Proteins in pilocarpine-stimulated saliva of female C57BL/6J mice (1 to 273 of 2731)

Saliva was collected from anaesthetised 8-week-old female wild-type C57BL/6J mice for 20 minutes after an injection of pilocarpine. Pilocarpine is a muscarinic agonist that drives secretion from all the major salivary glands. The samples served as controls for mice lacking tuft cells, which are rare chemosensory cells in the salivary ducts.

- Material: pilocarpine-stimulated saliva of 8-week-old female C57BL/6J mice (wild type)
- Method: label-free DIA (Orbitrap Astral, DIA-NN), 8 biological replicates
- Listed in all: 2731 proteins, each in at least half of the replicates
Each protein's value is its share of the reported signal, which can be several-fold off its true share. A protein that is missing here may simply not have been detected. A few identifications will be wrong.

Bpifa2 (BPI fold-containing family A member 2) [P07743]: 7.5%; Klk1 (Kallikrein-1) [P15947]: 6.1%; Krt4 (Keratin, type II cytoskeletal 4) [P07744]: 4%; Amy1 (Alpha-amylase 1) [P00687]: 3.9%; Chia (Acidic mammalian chitinase) [Q91XA9]: 3.4%; Obp1b (Odorant-binding protein 1b) [A2AEP0]: 3.1%; Bpifb9a (Vomeromodulin) [Q80XI7]: 3.1%; Krt13 (Keratin, type I cytoskeletal 13) [P08730]: 3%.
Dnase1 (Deoxyribonuclease-1) [P49183]: 3%; Krt6b (Keratin, type II cytoskeletal 6B) [Q9Z331]: 1.8%; Obp1a (Odorant-binding protein 1a) [Q9D3H2]: 1.8%; Alb (Albumin) [P07724]: 1.7%; Krt16 (Keratin, type I cytoskeletal 16) [Q9Z2K1]: 1.6%; Chil4 (Chitinase-like protein 4) [Q91Z98]: 1.5%; Pip (Prolactin-inducible protein homolog) [P02816]: 1.5%; Aldh3a1 (Aldehyde dehydrogenase, dimeric NADP-preferring) [P47739]: 1.3%.
Klk1b11 (Kallikrein 1-related peptidase b11) [P15946]: 1.2%; Ada (Adenosine deaminase) [P03958]: 1.2%; Muc19 (Mucin-19) [Q6PZE0]: 1.1%; Krt76 (Keratin, type II cytoskeletal 2 oral) [Q3UV17]: 1%; Obp2a (Odorant-binding protein 2a) [Q8K1H9]: 1%; Mucl2 (Mucin-like protein 2) [P02815]: 1%; H4c1 (Histone H4) [P62806]: 0.89%; H2bc7/H2bc14/H2bc3/… (Histone H2B type 1-F/J/L) [P10853]: 0.88%.
A2ml1 (Alpha-2-macroglobulin-like protein 1) [Q3UU35]: 0.87%; Ca6 (Carbonic anhydrase 6) [P18761]: 0.82%; Leg1 (Protein LEG1 homolog) [Q8C6C9]: 0.78%; Cst5 (Cystatin-D) [Q9JM84]: 0.78%; Krt10 (Keratin, type I cytoskeletal 10) [P02535]: 0.77%; Wfdc18 (WAP four-disulfide core domain protein 18) [P62810]: 0.74%; H2ac4/H2ac6/H2ac7/… (Histone H2A type 1-B) [C0HKE1]: 0.69%; Actb/Actg1 (Actin, cytoplasmic 1) [P60710]: 0.66%.
Ggh (Gamma-glutamyl hydrolase) [Q9Z0L8]: 0.62%; Klk1b5 (Kallikrein 1-related peptidase b5) [P15945]: 0.62%; Sprr1a (Cornifin-A) [Q62266]: 0.59%; Klk1b26 (Kallikrein 1-related peptidase b26) [P36369]: 0.52%; Klk1b9 (Kallikrein 1-related peptidase b9) [P15949]: 0.5%; Tgm3 (Protein-glutamine gamma-glutamyltransferase E) [Q08189]: 0.48%; Mup5 (Major urinary protein 5) [P11591]: 0.41%; Mup4 (Major urinary protein 4) [P11590]: 0.38%.
S100a9 (Protein S100-A9) [P31725]: 0.38%; Sprr3 (Small proline-rich protein 3) [O09116]: 0.37%; Hbb-b1 (Hemoglobin subunit beta-1) [P02088]: 0.37%; Serpinb12 (Serpin B12) [Q9D7P9]: 0.35%; Tf (Serotransferrin) [Q921I1]: 0.35%; Krt14 (Keratin, type I cytoskeletal 14) [Q61781]: 0.35%; Nucb1 (Nucleobindin-1) [Q02819]: 0.35%; Crisp1 (Cysteine-rich secretory protein 1) [Q03401]: 0.34%.
H3c1/H3c2 (Histone H3.1) [P68433]: 0.33%; Klk1b16 (Kallikrein 1-related peptidase b16) [P04071]: 0.33%; Krt1 (Keratin, type II cytoskeletal 1) [P04104]: 0.3%; Rps27a (Ubiquitin-ribosomal protein eS31 fusion protein) [P62983]: 0.29%; Fetub (Fetuin-B) [Q9QXC1]: 0.29%; Lpo (Lactoperoxidase) [Q5SW46]: 0.29%; Krt6a (Keratin, type II cytoskeletal 6A) [P50446]: 0.28%; Slpi (Antileukoproteinase) [P97430]: 0.28%.
Selenbp1 (Methanethiol oxidase) [P17563]: 0.27%; Klk1b22 (Kallikrein 1-related peptidase b22) [P15948]: 0.25%; Serpina1d (Alpha-1-antitrypsin 1-4) [Q00897]: 0.25%; Wfdc12 (WAP four-disulfide core domain protein 12) [Q9JHY3]: 0.25%; Gsto1 (Glutathione S-transferase omega-1) [O09131]: 0.24%; Ngp (Neutrophilic granule protein) [O08692]: 0.24%; Arg1 (Arginase-1) [Q61176]: 0.24%; Calml3 (Calmodulin-like protein 3) [Q9D6P8]: 0.24%.
Fabp5 (Fatty acid-binding protein 5) [Q05816]: 0.23%; Krt5 (Keratin, type II cytoskeletal 5) [Q922U2]: 0.23%; Pkm (Pyruvate kinase PKM) [P52480]: 0.22%; Klk1b8 (Kallikrein 1-related peptidase b8) [P07628]: 0.22%; Eef1a1 (Elongation factor 1-alpha 1) [P10126]: 0.22%; Hba (Hemoglobin subunit alpha) [P01942]: 0.22%; Pigr (Polymeric immunoglobulin receptor) [O70570]: 0.22%; Ltf (Lactotransferrin) [P08071]: 0.21%.
Sfn (14-3-3 protein sigma) [O70456]: 0.21%; Ldha (L-lactate dehydrogenase A chain) [P06151]: 0.21%; Klk1b4 (Kallikrein 1-related peptidase-like b4) [P00757]: 0.19%; Ctsd (Cathepsin D) [P18242]: 0.19%; Gstm1 (Glutathione S-transferase Mu 1) [P10649]: 0.18%; Lcn3 (Vomeronasal secretory protein 1) [Q62471]: 0.18%; Pglyrp1 (Peptidoglycan recognition protein 1) [O88593]: 0.18%; Pa2g4 (Proliferation-associated protein 2G4) [P50580]: 0.17%.
Prdx6 (Peroxiredoxin-6) [O08709]: 0.17%; Chil3 (Chitinase-like protein 3) [O35744]: 0.17%; Lyz2 (Lysozyme C-2) [P08905]: 0.17%; Krt24 (Keratin, type I cytoskeletal 24) [A1L317]: 0.17%; Crisp3 (Cysteine-rich secretory protein 3) [Q03402]: 0.16%; Ttr (Transthyretin) [P07309]: 0.16%; Bpifa1 (BPI fold-containing family A member 1) [P97361]: 0.15%; Pls3 (Plastin-3) [Q99K51]: 0.15%.
Calm4 (Calmodulin-4) [Q9JM83]: 0.15%; Ywhaz (14-3-3 protein zeta/delta) [P63101]: 0.14%; Txn (Thioredoxin) [P10639]: 0.13%; Krt2 (Keratin, type II cytoskeletal 2 epidermal) [Q3TTY5]: 0.13%; Prdx1 (Peroxiredoxin-1) [P35700]: 0.13%; Eef2 (Elongation factor 2) [P58252]: 0.13%; Glrx (Glutaredoxin-1) [Q9QUH0]: 0.12%; Adh7 (All-trans-retinol dehydrogenase [NAD(+)] ADH7) [Q64437]: 0.12%.
Gapdh (Glyceraldehyde-3-phosphate dehydrogenase) [P16858]: 0.12%; Klk14 (Kallikrein-14) [Q8CGR5]: 0.12%; Eno1 (Alpha-enolase) [P17182]: 0.11%; Me1 (NADP-dependent malic enzyme) [P06801]: 0.11%; Dsp (Desmoplakin) [E9Q557]: 0.11%; Hspb1 (Heat shock protein beta-1) [P14602]: 0.11%; Agt (Angiotensinogen) [P11859]: 0.11%; Prdx4 (Peroxiredoxin-4) [O08807]: 0.11%.
Tuba4a (Tubulin alpha-4A chain) [P68368]: 0.1%; Ces1c (Carboxylesterase 1C) [P23953]: 0.1%; Prdx5 (Peroxiredoxin-5, mitochondrial) [P99029]: 0.1%; Camp (Cathelicidin antimicrobial peptide) [P51437]: 0.1%; Dsg1a (Desmoglein-1-alpha) [Q61495]: 0.1%; Prdx2 (Peroxiredoxin-2) [Q61171]: 0.1%; Lcn2 (Neutrophil gelatinase-associated lipocalin) [P11672]: 0.098%; Nme2 (Nucleoside diphosphate kinase B) [Q01768]: 0.098%.
Ly6d (Lymphocyte antigen 6D) [P35459]: 0.097%; Pfn1 (Profilin-1) [P62962]: 0.097%; Serpina1a/Serpina1c (Alpha-1-antitrypsin 1-1) [P07758]: 0.096%; Mdh1 (Malate dehydrogenase, cytoplasmic) [P14152]: 0.096%; Tcn2 (Transcobalamin-2) [O88968]: 0.094%; Apoa1 (Apolipoprotein A-I) [Q00623]: 0.093%; Tkt (Transketolase) [P40142]: 0.093%; Hsp90ab1 (Heat shock protein HSP 90-beta) [P11499]: 0.093%.
S100a14 (Protein S100-A14) [Q9D2Q8]: 0.091%; Aox4 (Aldehyde oxidase 4) [Q3TYQ9]: 0.09%; H1-2 (Histone H1.2) [P15864]: 0.089%; Aldoa (Fructose-bisphosphate aldolase A) [P05064]: 0.089%; Loricrin (Loricrin) [P18165]: 0.089%; Anxa1 (Annexin A1) [P10107]: 0.087%; Ppia (Peptidyl-prolyl cis-trans isomerase A) [P17742]: 0.086%; Gsta4 (Glutathione S-transferase A4) [P24472]: 0.085%.
Hspa8 (Heat shock cognate 71 kDa protein) [P63017]: 0.084%; Lgals7 (Galectin-7) [O54974]: 0.083%; Krt17 (Keratin, type I cytoskeletal 17) [Q9QWL7]: 0.083%; Qsox1 (Sulfhydryl oxidase 1) [Q8BND5]: 0.082%; Krt15 (Keratin, type I cytoskeletal 15) [Q61414]: 0.081%; Hpx (Hemopexin) [Q91X72]: 0.08%; Eppk1 (Epiplakin) [Q8R0W0]: 0.079%; Serpina1b (Alpha-1-antitrypsin 1-2) [P22599]: 0.079%.
Gpx6 (Glutathione peroxidase 6) [Q91WR8]: 0.079%; Ide (Insulin-degrading enzyme) [Q9JHR7]: 0.079%; Blmh (Bleomycin hydrolase) [Q8R016]: 0.075%; Lgals3 (Galectin-3) [P16110]: 0.075%; Gsn (Gelsolin) [P13020]: 0.074%; Rac1 (Ras-related C3 botulinum toxin substrate 1) [P63001]: 0.074%; Sod1 (Superoxide dismutase [Cu-Zn]) [P08228]: 0.074%; Jup (Junction plakoglobin) [Q02257]: 0.07%.
Rab6a (Ras-related protein Rab-6A) [P35279]: 0.069%; Serpina3k (Serine protease inhibitor A3K) [P07759]: 0.069%; Rptn (Repetin) [P97347]: 0.067%; Capg (Macrophage-capping protein) [P24452]: 0.067%; Pgd (6-phosphogluconate dehydrogenase, decarboxylating) [Q9DCD0]: 0.066%; Krt23 (Keratin, type I cytoskeletal 23) [Q99PS0]: 0.066%; Serpinb1a (Leukocyte elastase inhibitor A) [Q9D154]: 0.064%; Arpc4 (Actin-related protein 2/3 complex subunit 4) [P59999]: 0.063%.
Nup85 (Nuclear pore complex protein Nup85) [Q8R480]: 0.062%; Scgb2b2 (Secretoglobin family 2B member 2) [Q6UGQ3]: 0.061%; Actn4 (Alpha-actinin-4) [P57780]: 0.061%; Serpinb5 (Serpin B5) [P70124]: 0.061%; Gp2 (Pancreatic secretory granule membrane major glycoprotein GP2) [Q9D733]: 0.06%; S100a11 (Protein S100-A11) [P50543]: 0.059%; C3 (Complement C3) [P01027]: 0.059%; Vcp (Transitional endoplasmic reticulum ATPase) [Q01853]: 0.059%.
Hspa5 (Endoplasmic reticulum chaperone BiP) [P20029]: 0.059%; Hexb (Beta-hexosaminidase subunit beta) [P20060]: 0.059%; Mif (Macrophage migration inhibitory factor) [P34884]: 0.058%; Dbi (Acyl-CoA-binding protein) [P31786]: 0.058%; Gsta2 (Glutathione S-transferase A2) [P10648]: 0.057%; Cdsn (Corneodesmosin) [Q7TPC1]: 0.057%; Bpifb2 (BPI fold-containing family B member 2) [Q8C1E1]: 0.057%; Rplp2 (Large ribosomal subunit protein P2) [P99027]: 0.056%.
Ly6g6c (Lymphocyte antigen 6 complex locus protein G6c) [Q9Z1Q4]: 0.055%; Evpl (Envoplakin) [Q9D952]: 0.055%; Cst3 (Cystatin-C) [P21460]: 0.055%; Arhgdia (Rho GDP-dissociation inhibitor 1) [Q99PT1]: 0.054%; Setd3 (Actin-histidine N-methyltransferase) [Q91WC0]: 0.054%; P4hb (Protein disulfide-isomerase) [P09103]: 0.054%; Tufm (Elongation factor Tu, mitochondrial) [Q8BFR5]: 0.054%; Mup3 (Major urinary protein 3) [P04939]: 0.053%.
Kng1 (Kininogen-1) [O08677]: 0.053%; Cfl1 (Cofilin-1) [P18760]: 0.053%; Anxa5 (Annexin A5) [P48036]: 0.052%; Krt36 (Keratin, type I cuticular Ha6) [B1AQ75]: 0.052%; Lcn4 (Vomeronasal secretory protein 2) [Q62472]: 0.052%; G6pdx (Glucose-6-phosphate 1-dehydrogenase X) [Q00612]: 0.051%; Krt42 (Keratin, type I cytoskeletal 42) [Q6IFX2]: 0.051%; Egf (Pro-epidermal growth factor) [P01132]: 0.051%.
Pdia3 (Protein disulfide-isomerase A3) [P27773]: 0.05%; Dstn (Destrin) [Q9R0P5]: 0.049%; Mup17 (Major urinary protein 17) [B5X0G2]: 0.049%; Fmo2 (Dimethylaniline monooxygenase [N-oxide-forming] 2) [Q8K2I3]: 0.049%; Lmna (Prelamin-A/C) [P48678]: 0.048%; Endou (Uridylate-specific endoribonuclease) [Q3V188]: 0.048%; Idh1 (Isocitrate dehydrogenase [NADP] cytoplasmic) [O88844]: 0.047%; Tpi1 (Triosephosphate isomerase) [P17751]: 0.046%.
Taldo1 (Transaldolase) [Q93092]: 0.045%; Anxa2 (Annexin A2) [P07356]: 0.044%; Gpi (Glucose-6-phosphate isomerase) [P06745]: 0.044%; Dmkn (Dermokine) [Q6P253]: 0.043%; B2m (Beta-2-microglobulin) [P01887]: 0.042%; Wdr1 (WD repeat-containing protein 1) [O88342]: 0.042%; Atp5f1a (ATP synthase F(1) complex subunit alpha, mitochondrial) [Q03265]: 0.042%; Pcgf2/Bmi1 (Polycomb group RING finger protein 2) [P23798]: 0.042%.
Esd (S-formylglutathione hydrolase) [Q9R0P3]: 0.041%; Cwf19l2 (CWF19-like protein 2) [Q8BG79]: 0.041%; Eif4a1 (Eukaryotic initiation factor 4A-I) [P60843]: 0.041%; Tff2 (Trefoil factor 2) [Q03404]: 0.04%; Dsc2 (Desmocollin-2) [P55292]: 0.04%; Ezr (Ezrin) [P26040]: 0.04%; Got2 (Aspartate aminotransferase, mitochondrial) [P05202]: 0.039%; Ces2c (Acylcarnitine hydrolase) [Q91WG0]: 0.039%.
Tmprss13 (Transmembrane protease serine 13) [Q5U405]: 0.039%; Ogt (UDP-N-acetylglucosamine--peptide N-acetylglucosaminyltransferase 110 kDa subunit) [Q8CGY8]: 0.039%; Tmsb4x (Thymosin beta-4) [P20065]: 0.039%; Thop1 (Thimet oligopeptidase) [Q8C1A5]: 0.038%; Arhgef18 (Rho guanine nucleotide exchange factor 18) [Q6P9R4]: 0.038%; Mdh2 (Malate dehydrogenase, mitochondrial) [P08249]: 0.038%; Gm2a (Ganglioside GM2 activator) [Q60648]: 0.038%; Tuba1a/Tuba1c (Tubulin alpha-1A chain) [P68369]: 0.037%.
Kprp (Keratinocyte proline-rich protein) [B2RUR4]: 0.036%; Acta1 (Actin, alpha skeletal muscle) [P68134]: 0.036%; Sprr1b (Cornifin-B) [Q62267]: 0.036%; Gdi2 (Rab GDP dissociation inhibitor beta) [Q61598]: 0.036%; Ahsg (Alpha-2-HS-glycoprotein) [P29699]: 0.035%; Serpinb11 (Serpin B11) [Q9CQV3]: 0.035%; Lcp1 (Plastin-2) [Q61233]: 0.035%; Actbl2 (Beta-actin-like protein 2) [Q8BFZ3]: 0.034%.
Psap (Prosaposin) [Q61207]: 0.034%; Ckmt1 (Creatine kinase U-type, mitochondrial) [P30275]: 0.034%; Hadh (Hydroxyacyl-coenzyme A dehydrogenase, mitochondrial) [Q61425]: 0.034%; Sbsn (Suprabasin) [Q8CIT9]: 0.033%; Apoa4 (Apolipoprotein A-IV) [P06728]: 0.033%; Kyat1 (Kynurenine--oxoglutarate transaminase 1) [Q8BTY1]: 0.032%; Coro1a (Coronin-1A) [O89053]: 0.032%; Rack1 (Small ribosomal subunit protein RACK1) [P68040]: 0.032%.
Hook2 (Protein Hook homolog 2) [Q7TMK6]: 0.032%; Mup1 (Major urinary protein 1) [P11588]: 0.032%; Ecm1 (Extracellular matrix protein 1) [Q61508]: 0.031%; Myl6 (Myosin light polypeptide 6) [Q60605]: 0.031%; Gsdma (Gasdermin-A) [Q9EST1]: 0.031%; Arpc5 (Actin-related protein 2/3 complex subunit 5) [Q9CPW4]: 0.031%; Rab1a (Ras-related protein Rab-1A) [P62821]: 0.031%; Pebp1 (Phosphatidylethanolamine-binding protein 1) [P70296]: 0.03%.
Psma1 (Proteasome subunit alpha type-1) [Q9R1P4]: 0.03%; Tpm3 (Tropomyosin alpha-3 chain) [P21107]: 0.03%; Fam25a (Protein FAM25A) [Q8CF02]: 0.03%; Pzp (Pregnancy zone protein) [Q61838]: 0.03%; Arpc2 (Actin-related protein 2/3 complex subunit 2) [Q9CVB6]: 0.03%; Rps3 (Small ribosomal subunit protein uS3) [P62908]: 0.03%; S100a16 (Protein S100-A16) [Q9D708]: 0.029%; Hrnr (Hornerin) [Q8VHD8]: 0.029%.
Trim29 (Tripartite motif-containing protein 29) [Q8R2Q0]: 0.029%; Tpr (Nucleoprotein TPR) [F6ZDS4]: 0.029%; Calm1/Calm2/Calm3 (Calmodulin-1) [P0DP26]: 0.029%; Pgk1 (Phosphoglycerate kinase 1) [P09411]: 0.028%; Elane (Neutrophil elastase) [Q3UP87]: 0.028%; Hspa1b (Heat shock 70 kDa protein 1B) [P17879]: 0.028%; Capn1 (Calpain-1 catalytic subunit) [O35350]: 0.028%; Klk1b27 (Kallikrein 1-related peptidase b27) [Q9JM71]: 0.027%.
Dsc1 (Desmocollin-1) [P55849]: 0.027%; Ube2n (Ubiquitin-conjugating enzyme E2 N) [P61089]: 0.027%; Reg3g (Regenerating islet-derived protein 3-gamma) [O09049]: 0.027%; Mpo (Myeloperoxidase) [P11247]: 0.027%; Vmo1 (Vitelline membrane outer layer protein 1 homolog) [Q5SXG7]: 0.027%; Ran (GTP-binding nuclear protein Ran) [P62827]: 0.027%; Rps8 (Small ribosomal subunit protein eS8) [P62242]: 0.026%; Krt71 (Keratin, type II cytoskeletal 71) [Q9R0H5]: 0.026%.
Pkp1 (Plakophilin-1) [P97350]: 0.026%; Ywhae (14-3-3 protein epsilon) [P62259]: 0.026%; Actr2 (Actin-related protein 2) [P61161]: 0.026%; Scgb2b20 (Secretoglobin family 2B member 20) [Q9JI02]: 0.025%; Tagln2 (Transgelin-2) [Q9WVA4]: 0.025%; Tpp2 (Tripeptidyl-peptidase 2) [Q64514]: 0.025%; Fgg (Fibrinogen gamma chain) [Q8VCM7]: 0.025%; Krt84 (Keratin, type II cuticular Hb4) [Q99M73]: 0.025%.
Tgfbi (Transforming growth factor-beta-induced protein ig-h3) [P82198]: 0.024%.

Secretory products of the salivary glands lead the list, including BPI fold-containing protein A2, amylase, deoxyribonuclease-1, acidic chitinase, odorant-binding proteins, mucin-19 and carbonic anhydrase 6. Keratins 4 and 13 and cornifins point to cells shed from the oral lining, and albumin and haemoglobin come from plasma and blood in the mouth.